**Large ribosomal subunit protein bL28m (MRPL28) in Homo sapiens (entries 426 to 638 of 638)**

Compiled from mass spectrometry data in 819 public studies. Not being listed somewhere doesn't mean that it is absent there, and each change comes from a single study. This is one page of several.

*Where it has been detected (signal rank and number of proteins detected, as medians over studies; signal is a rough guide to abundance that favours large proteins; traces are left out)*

  BT40 cells	#3100 of 4600 (1 study)
  SK-MEL-239 cells	#3100 of 4700 (1 study)
  SKM-1 cells	#3500 of 6000 (1 study)
  A549-hACE2 cells (Homo sapiens with Severe acute respiratory syndrome coronavirus 2)	#3700 of 6700 (1 study)
  Burkitt lymphoma tumor	#3200 of 4900 (1 study)
  JeKo-1 cells	#3400 of 5500 (1 study)
  mesenchymal stem cells	#3600 of 6300 (3 studies, 1700 to 3600)
  iPSC-derived myoblasts	#3500 of 5700 (1 study)
  colorectal adenoma	#3300 of 5200 (2 studies, 3200 to 3400)
  pancreas	#3400 of 5400 (2 studies, 2600 to 4100)
  naive T cells	#3400 of 5400 (1 study)
  AC16 cells	#3700 of 6500 (2 studies, 3600 to 3800)
  OCI-AML3 cells	#3300 of 5200 (2 studies, 2800 to 3900)
  DKFZ-BT66 cells	#3500 of 5700 (1 study)
  MM6 cells	#3600 of 5900 (1 study)
  OCI-AML2 cells	#3400 of 5200 (2 studies, 2700 to 4000)
  HFFF2 cells	#3800 of 6700 (1 study)
  CD34+ hematopoietic stem/progenitor cells	#3900 of 7000 (1 study)
  vertebra bone marrow	#3500 of 5400 (1 study)
  ovarian tumor	#4000 of 7300 (3 studies, 3900 to 4400)
  LS1034 cells	#4200 of 7900 (1 study)
  HBEC3-KT cells	#3200 of 4600 (1 study)
  KG-1 cells	#3700 of 6000 (1 study)
  retinal pigment epithelium	#4000 of 7100 (1 study)
  bronchial epithelial cells (Homo sapiens with Severe acute respiratory syndrome coronavirus 2)	#3500 of 5400 (1 study)
  OCI-AML5 cells	#3600 of 5900 (1 study)
  memory T cells	#3600 of 5500 (1 study)
  EOL-1 cells	#3700 of 5900 (1 study)
  pelvis	#3500 of 5400 (1 study)
  GAMG cells	#4000 of 7000 (2 studies, 3900 to 4200)
  breast	#3700 of 5900 (1 study)
  mesangial cells	#4000 of 6800 (1 study)
  SET-2 cells	#3700 of 5900 (1 study)
  NCI-H292 cells	#3800 of 6000 (1 study)
  CD4+ CAR-T cells	#3500 of 5100 (1 study)
  HEL92.1.7 cells	#3800 of 5800 (1 study)
  SW1990 cells	#4100 of 7000 (1 study)
  BJ-5ta cells	#4000 of 6400 (1 study)
  HFFF2 cells (Homo sapiens with Human betaherpesvirus 5)	#4100 of 6800 (1 study)
  HPAC cells	#3900 of 6100 (1 study)
  adrenal gland	#4100 of 6900 (2 studies, 3800 to 4500)
  thoracic aorta	#4100 of 6800 (1 study)
  JJN-3 cells	#4600 of 8400 (1 study)
  embryoid bodies	#4200 of 7200 (1 study)
  KG-1a cells	#3800 of 6000 (1 study)
  RS4;11 cells	#3800 of 5800 (1 study)
  HEL cells	#3700 of 5500 (1 study)
  LM2 cells	#4300 of 7400 (1 study)
  exocrine pancreas	#3800 of 5800 (2 studies, 3000 to 4700)
  cholangiocytes	#4400 of 7500 (1 study)
  intestinal organoid monolayers (Homo sapiens with microbial community)	#4000 of 6300 (1 study)
  medulloblastoma	#4500 of 7700 (2 studies, 3600 to 5300)
  pancreatic tumor	#4600 of 8200 (2 studies, 3300 to 6000)
  EGI-1 cells	#3900 of 5800 (1 study)
  foreskin fibroblasts	#4400 of 7200 (1 study)
  Mono-Mac-6 cells	#4100 of 6000 (1 study)
  MRC-5 cells	#4100 of 5900 (1 study)
  MRC-5 cells (Homo sapiens with Simian adenovirus Y25 with Severe acute respiratory syndrome coronavirus 2)	#4100 of 5900 (1 study)
  NALM-6 cells	#4800 of 8100 (1 study)
  LX-2 cells	#4600 of 7300 (2 studies, 4500 to 4600)
  lentoid bodies	#5000 of 8700 (1 study)
  melanoma	#4800 of 7300 (1 study)
  white matter	#4700 of 6900 (1 study)
  head and neck squamous cell carcinoma tumor	#5700 of 9200 (1 study)
  medulloblastoma tumor	#5400 of 8300 (1 study)
  iPSC-derived retinal pigment epithelium	#5300 of 7600 (1 study)
  SEM cells	#5500 of 8100 (1 study)

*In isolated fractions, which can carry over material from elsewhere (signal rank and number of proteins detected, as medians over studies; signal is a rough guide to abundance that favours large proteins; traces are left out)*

  HEK293T cells, mitoribosomes	#1 of 580 (1 study)
  K562 cells, mitochondria	#140 of 3100 (1 study)
  mammary epithelial cells, ribosomes	#140 of 880 (1 study)
  U2OS cells, mitochondria-enriched membranes	#310 of 3900 (1 study)
  HCT116 cells, mitochondria	#270 of 1900 (2 studies, 110 to 420)
  HEK293T cells, mitochondria	#330 of 2800 (3 studies, 220 to 420)
  U2OS cells, mitochondrial membranes	#500 of 3600 (1 study)
  DOK cells, migrasomes	#430 of 2300 (1 study)
  SH-SY5Y cells, mitochondria	#490 of 3000 (1 study)
  pancreatic cancer cell lines, nucleus	#520 of 2800 (1 study)
  MOLM-13 cells, mitochondria	#480 of 2100 (1 study)
  HEK293 cells, mitochondria	#560 of 2900 (7 studies, 100 to 1200)
  fibroblasts, mitochondria-enriched membranes	#580 of 3100 (1 study)
  U2OS cells, mitochondria	#490 of 2100 (1 study)
  HAP1 cells, mitochondria	#640 of 2700 (1 study)
  K562 cells, mitochondria soluble fraction	#620 of 2200 (1 study)
  SK-N-AS cells, plasma membrane	#1100 of 4400 (1 study)
  IMR-90 cells, insoluble fraction	#2200 of 7300 (1 study)

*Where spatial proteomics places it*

  mitochondrion	U2OS cells, Flp-In 293 cells, MRC-5 cells, fibroblasts, liver, HEK293 cells, THP-1 cells, iNeurons, iPSC-CMs, A549 cells

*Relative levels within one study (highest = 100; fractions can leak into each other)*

  SK-BR-3 cells 100, LCC2 cells 79, HCC1954 cells 71, HCC1569 cells 71, down to HCC1937 cells 57
  EBV B lymphoblastoid cells cell surface 100, RS4;11 cells cell surface 97, TOM-1 cells cell surface 45, BEL-1 cells cell surface 39, down to SUP-B15 cells cell surface 19
  HL-60 cells 100, SD-1 cells 69, PLB-985 cells 61, SIG-M5 cells 60, down to Kasumi-1 cells 16
  KYSE-270 cells 100, SU.86.86 cells 94, TT cells 68, COR-L24 cells 22
  CAL-33 cells 100, SK-N-AS cells 86, HEK293T cells 75, Jurkat cells 38
  HepG2 cells 100, HuH-1 cells 94, HuH-6 cells 66, HLF cells 55, down to SNU-387 cells 32
  HepG2 cells 100, HuH-1 cells 94, Huh-6 cells 66, HLF cells 55, down to PH5CM-LTb1 cells 22
  fractions of neural stem cells: nucleus 100, whole 32, cytosol 28
  fractions of MDA-MB-231 cells: motile vesicles 100, blebbisomes 59, large extracellular vesicles 50, small extracellular vesicles 2

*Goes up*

  22Rv1 prostate cancer cells vs benign RWPE-1 cells, both in MEM, in human 22Rv1 prostate cancer cells vs human RWPE-1 benign prostate epithelial cells: 1.6× (n=3)
  dBET6-resistant vs parental, in human A1847 ovarian cancer cells: 2× (n=4)
  thalidomide-degrader-resistant vs parental, in human A1847 ovarian cancer cells: 2.9× (n=4)
  96 h after BCR stimulation vs before stimulation, in primary chronic lymphocytic leukemia B cells from peripheral blood of patients, cultured ex vivo: 2× (n=6)
  Q-VD-OPh vs DMSO vehicle, in normal human epidermal keratinocytes cultured from neonatal foreskin: 2.3× (n=3)
  BRG1 knockout after 8 months vs early time point, in human HCT116 colorectal cancer cells: 1.6× (n=2)
  MFN2-FLAG re-expression vs MFN2 knockout, in human HEK293 cells: 1.7× (n=5)
  iPSC 201B7 vs parental dermal fibroblasts, in human induced pluripotent stem cells 201B7 vs human dermal fibroblasts HDF1388 in culture: 2× (n=3)
  day 60 vs day 5 of maturation, wild type, in human iPSC-derived cardiomyocytes: 1.7× (n=3)
  day 60 vs day 5 of maturation, cTnC D65A mutant, in human iPSC-derived cardiomyocytes: 3.1× (n=3)
  day 10 of neuronal differentiation vs undifferentiated iPSCs, in human KOLF2.1J iPSCs differentiated into neurons in culture: 2× (n=5)
  day 28 of neuronal differentiation vs undifferentiated iPSCs, in human KOLF2.1J iPSCs differentiated into neurons in culture: 1.7× (n=5)
  day 5 vs day 0 of doxycycline-induced NGN3 differentiation, in human NGN3-inducible iPSC-derived neurons (NGN3m line) differentiated in culture: 1.9× (n=3)
  day 5 vs day 3 of doxycycline-induced NGN3 differentiation, in human NGN3-inducible iPSC-derived neurons (NGN3m line) differentiated in culture: 1.6× (n=3)
  day 7 of differentiation vs day 0 iPSCs, in human Ff-I01 iPSCs differentiated into hepatocyte-like cells in 2D culture: 1.4× (n=3)
  day 17 of differentiation vs day 0 iPSCs, in human Ff-I01 iPSCs differentiated into hepatocyte-like cells in 2D culture: 1.6× (n=2)
  imatinib-resistant ImR vs parental K562, both drug-free, in human K562 chronic myeloid leukemia cells and their imatinib-resistant derivative ImR: 2.4× (n=4)
  hepatocellular carcinoma tumor vs adjacent non-tumor tissue, in liver tissue from patients with hepatocellular carcinoma: 1.6× (n=124)
  lymphocyte-rich hepatocellular carcinoma vs adjacent normal tissue, in formalin-fixed paraffin-embedded liver tissue from patients with hepatocellular carcinoma: 1.5× (n=13)
  bicalutamide-resistant vs parental, in human LNCaP prostate cancer cells grown as 3D organoids in matrix: 2.3× (n=4)
  apalutamide-resistant vs parental, in human LNCaP prostate cancer cells grown as 3D organoids in matrix: 2.1× (n=4)
  LNCaP prostate cancer cells vs benign RWPE-1 cells, both in MEM, in human LNCaP prostate cancer cells vs human RWPE-1 benign prostate epithelial cells: 1.8× (n=3)
  E14 (1 µM, 18 h) vs DMSO, in human MM.1S multiple myeloma cells: 1.6× (n=4)
  IGF1 supplementation vs none, day 5 of differentiation, in primary human myotubes differentiated in culture from skeletal muscle myoblasts in serum-free medium: 2.1× (n=4)
  IGF1 supplementation vs none, day 7 of differentiation, in primary human myotubes differentiated in culture from skeletal muscle myoblasts in serum-free medium: 2.1× (n=4)
  IGF1 supplementation vs none, day 8 of differentiation, in primary human myotubes differentiated in culture from skeletal muscle myoblasts in serum-free medium: 2.2× (n=4)
  IGF1 supplementation vs none, day 9 of differentiation, in primary human myotubes differentiated in culture from skeletal muscle myoblasts in serum-free medium: 2.5× (n=4); this study has 3 more such comparisons
  retinoic acid in 10% FBS for 6 days vs undifferentiated, in human SH-SY5Y neuroblastoma cells: 1.8× (n=3)
  Semliki Forest virus infection vs mock, in human THP-1 cells: 1.6× (n=4)
  MVA infection (12 h) vs mock-infected (12 h), in PMA-differentiated human THP-1 macrophages: 1.3× (n=2)
  TA shRNA knockdown vs wild type (10 days), in human WaGa Merkel cell carcinoma cells: 1.6× (n=3)

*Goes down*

  PeS-9 (4 µM, 48 h) vs DMSO vehicle, in human 22Rv1 prostate cancer cells: 1.8× (n=3)
  LPS (24 h) vs untreated, in differentiated polarized monolayers of human ARPE-19 cells: 3.1× (n=3)
  osteogenic induction for 14 days vs growth medium (day 0), mock control cells, in human ASC/TERT1 adipose-derived mesenchymal stem cells carrying an empty vector: 1.7× (n=3)
  SARS-CoV-2 infection (24 h) vs mock, in human Calu-3 cells: 1.3× (n=3)
  IMT1 (24 h) vs untreated, in cultured human cancer cells: 2.1× (n=5)
  IMT1 (48 h) vs untreated, in cultured human cancer cells: 2.5× (n=5)
  IMT1 (96 h) vs untreated, in cultured human cancer cells: 3.7× (n=5)
  hESC-macrophage engraftment vs no macrophages, day 3, in engineered cardiac microtissues from human embryonic stem cell-derived cardiomyocytes and fibroblasts: 1.6× (n=7)
  hESC-macrophage engraftment vs no macrophages, day 14, in engineered cardiac microtissues from human embryonic stem cell-derived cardiomyocytes and fibroblasts: 2.3× (n=9)
  day 43 vs day 0 of differentiation, in human cerebral organoids derived from stem cells: 1.8× (n=4)
  day 70 vs day 0 of differentiation, in human cerebral organoids derived from stem cells: 2.4× (n=4)
  day 120 vs day 0 of differentiation, in human cerebral organoids derived from stem cells: 2.9× (n=4)
  20 µM berberine vs DMSO control, in human DLD-1 colon cancer cells: 4.6× (n=3, technical repeats)
  40 µM berberine vs DMSO control, in human DLD-1 colon cancer cells: 5.6× (n=3, technical repeats)
  GC7 vs untreated, in human DU145 prostate cancer cells: quantified only in DU145 control (n=3)
  neoplastic parenchyma vs histologically healthy acinar parenchyma, in microdissected parenchymal regions of pancreas from pancreatic ductal adenocarcinoma patients: 10× (n=9)
  20 µM berberine vs DMSO control, in human HCT116 colon cancer cells: 3.2× (n=3, technical repeats)
  non-peripartum cardiomyopathy vs healthy donors, in left ventricular myocardium of adult women: 1.3× (n=4)
  MRPS27 knockout vs wild type, in human HEK293 cells: 1.5× (n=4)
  ATP5MG-tFT expression vs no fusion protein, in human HEK293 Flp-In T-REx cells: 2.1× (n=4)
  ATP5MG-tFT vs ILE-Deg-tFT expression, in human HEK293 Flp-In T-REx cells: 2.1× (n=4)
  GTPBP8 knockout vs wild type, in mitochondria isolated from human HEK293 cells: 1.9× (n=3)
  MFN2 knockout vs wild type, in human HEK293 cells: 1.9× (n=5)
  COX6B1 knockout vs wild type, in human HEK293 cells: 2.3× (n=3)
  ATP5F1B knockout vs wild type, in human HEK293 cells: 2.4× (n=3)
  SDHA knockout vs control, in human HEK293 cells: 1.6× (n=3)
  doxycycline-induced SPG7 E409Q vs uninduced (DMSO), in human HEK cells with inducible His-tagged SPG7: 3.2× (n=5)
  chronic heat stress 39 °C for 4 days vs 37 °C, Hsp90α knockout, in human HEK293T cells: 1.7× (n=3)
  HNF4A DNA-binding domain deletion vs wild type, at day 9, in hepatic progenitor cells (day 9 of differentiation) derived from human embryonic stem cells: 1.5× (n=4)
  HNF4A DNA-binding domain deletion vs wild type, at day 16, in immature hepatocytes (day 16 of differentiation) derived from human embryonic stem cells: 1.8× (n=4)
  25 µM mitragynine (24 h) vs DMSO vehicle, in human HT-29 colorectal adenocarcinoma cells: 1.7× (n=5)
  50 µM mitragynine (24 h) vs DMSO vehicle, in human HT-29 colorectal adenocarcinoma cells: 1.6× (n=5)
  day 7 vs day 0 of differentiation, in human imBMEP-A immortalized bone marrow erythroid progenitor cells: 2.1× (n=8)
  hydrogen peroxide (2 h, lysed 24 h later) vs untreated, in proliferative early-passage human IMR90 lung fibroblasts: 1.8× (n=3)
  ATP6V1E1 knockdown vs non-targeting control, in lysosomes isolated by Lyso-IP from human K562 CRISPRi cells (total lysosomal extract): 1.3× (n=3)
  GC7 vs untreated, in human LNCaP prostate cancer cells: 4.5× (n=3)
  TGF-β1 (10 days) vs untreated, in human MCF10A cells: 1.4× (n=2)
  3T3-L1A-derived extracellular vesicles (2 µg/ml, 48 h) vs untreated, in human MCF-7 breast cancer cells: 1.8× (n=9)
  long-term estrogen-deprived (LTED) vs parental, both serum-starved and unstimulated, in human MCF7 breast cancer cells: 1.6× (n=3)
  long-term estrogen-deprived (LTED) cells in their own estrogen-free medium vs parental cells in normal medium, in human MCF7 breast cancer cells: 1.5× (n=3)
  TR-57 (150 nM, 48 h) vs DMSO vehicle, in human MDA-MB-231 triple-negative breast cancer cells: 3× (n=11)
  radioresistant vs parental (radiosensitive), in human MDA-MB-231 triple-negative breast cancer cells: 1.7× (n=3)
  100 nM crenolanib vs DMSO control, in human MOLM-14 acute myeloid leukemia cells: 1.4× (n=3)
  CDS2 knockout vs control sgRNA, in human NCI-H2030 lung cancer cells: 1.5× (n=4)
  compound T (48 h) vs DMSO, in human PC3 cells: 1.9× (n=3)
  STAU1 knockdown vs control, in human RD embryonal rhabdomyosarcoma cells: 1.8× (n=3)
  day 18 vs day 0 of neuronal induction, 3D culture, in human ReNcell neural stem cells differentiated into neurons: 1.3× (n=2)
  10 µM TBBPA vs DMSO (8 days), in in vitro differentiated human SGBS adipocytes: 3.3× (n=4)
  500 nM decitabine vs untreated, in human SKOV3-IP1 ovarian cancer cells: 1.7× (n=3)
  early-onset Alzheimer's disease vs age-matched cognitively unimpaired younger controls, in post-mortem middle temporal lobe grey matter from human donors: 1.5× (n=11)
  DON vs untreated, in human U1 promonocytic cells latently infected with HIV-1: 1.4× (n=3)
  DON plus prostratin vs untreated, in human U1 promonocytic cells latently infected with HIV-1: 1.6× (n=3)
  H2O2 (20 min) vs untreated, in chromatin fraction of human U2OS cells: 1.9× (n=4)

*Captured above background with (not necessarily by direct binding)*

  GFP-ELOF1 pull-down vs GFP alone, untreated, in GFP pull-downs from chromatin-enriched fractions of human cells: quantified only in ELOF1 (n=4)
  mutant GFP-ELOF1 pull-down vs GFP alone, untreated, in GFP pull-downs from chromatin-enriched fractions of human cells: quantified only in ELOF1 mutant (n=4)
  Sid bait pull-down vs resin without bait, untreated cells, in Sid-bait resin pull-downs from human cultured cells: quantified only in untreated, Sid (n=3)
  Sid bait pull-down vs resin without bait, monensin-treated cells, in Sid-bait resin pull-downs from human cultured cells: quantified only in monensin, Sid (n=3)
  SpCas9-Flag pull-down vs negative control pull-down, in anti-FLAG pull-downs from human DU145 cells: 3.6× (n=3)
  hnRNP U immunoprecipitation vs control IgG, in immunoprecipitates from cytoplasmic extracts of human HCT116 cells: quantified only in hnRNP U IP (n=4)
  KAT6A wild-type pull-down vs GFP alone, in anti-FLAG pull-downs from human HEK293 cells stably expressing FLAG-HA-tagged proteins: quantified only in KAT6A wild-type (n=2)
  KAT6A WH1 KQ-AA mutant pull-down vs GFP alone, in anti-FLAG pull-downs from human HEK293 cells stably expressing FLAG-HA-tagged proteins: quantified only in KAT6A WH1 mutant (n=3)
  GTPBP8-BirA* vs mitochondrial targeting sequence-BirA* control, in streptavidin pull-downs of biotinylated proteins from mitochondria of human HEK293 Flp-In T-REx cells expressing BirA* fusions: 9.2× (n=3)
  GTPBP8 S124A-BirA* vs mitochondrial targeting sequence-BirA* control, in streptavidin pull-downs of biotinylated proteins from mitochondria of human HEK293 Flp-In T-REx cells expressing BirA* fusions: 7.6× (n=3)
  MTS-APEX2 labelling pull-down vs negative control, in streptavidin pull-downs of biotin-labelled proteins from human HEK293 cells expressing mitochondrial matrix-targeted APEX2: 32× (n=3)
  HA-miniTurboID-DPP9 S730A pull-down vs cells without bait, both with thapsigargin, in streptavidin pull-downs of biotinylated proteins from human HEK293 DPP9 knockout Flp-In T-REx cells: quantified only in mTB-DPP9 S730A bait (n=2)
  anti-TOMM20 antibody vs control IgG, in antibody-guided proximity-labeling pull-downs from human HEK293T cells: 5.9× (n=3)
  NDUFAB1-FLAG pull-down vs wild-type control pull-down, in anti-FLAG pull-downs from human HEK293T cells: 3× (n=3)
  GTPBP5::FLAG pull-down vs control HEK293T FLAG pull-down, in anti-FLAG pull-downs from mitochondria of human HEK293T Flp-In T-REx cells: 12× (n=2)
  H1.2 pull-down vs empty beads, in Strep-Tactin pull-downs from human HEK293T cell lysate: 78× (n=3)
  GFP-SPP anti-GFP pull-down vs GFP alone anti-GFP pull-down, in immunoprecipitates from human HEK293T cells: quantified only in anti-GFP, GFP-SPP (n=3)
  HOTAIR probe pull-down vs LacZ probe pull-down, in ChIRP pull-downs with HOTAIR probes from UV-crosslinked human MCF7 cells vs ChIRP pull-downs with LacZ control probes from UV-crosslinked human MCF7 cells: quantified only in HOTAIR (n=3)
  ERα pull-down vs IgG, both DMSO-treated, in RIME pull-downs from human MCF-7 cells: quantified only in ER DMSO (n=4)
  ERα pull-down vs IgG, both dTRIM24-treated, in RIME pull-downs from human MCF-7 cells: quantified only in ER dTRIM24 (n=4)
  anti-ER pull-down vs rabbit IgG, both Nutlin-treated, in RIME pull-downs from human MCF7 cells: quantified only in ER Nutlin (n=4)
  SRSF7-GFP pull-down vs GFP alone, both with DMSO-free untreated cells, in anti-GFP pull-downs from human MDA-MB-231 cells expressing SRSF7-GFP vs anti-GFP pull-downs from human MDA-MB-231 cells expressing GFP: 9.2× (n=4)
  UV crosslinked vs non-crosslinked, in RNA-binding protein eRIC pull-downs from cultured patient-derived human osteosarcoma cells: 2.2× (n=8)
  endocytosed biotinylated capture vs control capture, hypoxia, in streptavidin pull-downs from patient-derived glioblastoma culture U3047MG: quantified only in Endocytosed hypoxia (n=3)

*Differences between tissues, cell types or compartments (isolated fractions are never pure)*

  membrane/organelle fraction vs cytosol, resting cells, in Homo sapiens CD4+ T cells: 3.9× higher (n=3)
  fibroblasts vs embryonic stem cells, in Homo sapiens: 1.6× lower (n=3)
  foreskin fibroblasts vs H9 embryonic stem cells, in Homo sapiens: 1.3× lower (n=3)
  nuclear vs cytoplasmic fraction, mock-infected, in Homo sapiens foreskin fibroblasts: 2.3× lower (n=3)
  microsomes vs cell lysate, in human HEK293T cells expressing cleavable epitope-tagged REEP5: 1.7× lower (n=3)
  HepG2 cells vs PH5CH hepatocytes, in Homo sapiens: 2.1× higher (n=3)
  MoVes vs small EVs, in extracellular vesicles from human MDA-MB-231 breast cancer cells: 65× higher (n=3)
  nucleus vs whole cell input, in human neural stem cells: 2.8× higher (n=4)
  nucleus vs cytosol, in human neural stem cells: 3.5× higher (n=4)
  islets vs exocrine tissue, non-pregnant, in Homo sapiens: 1.6× higher (n=6)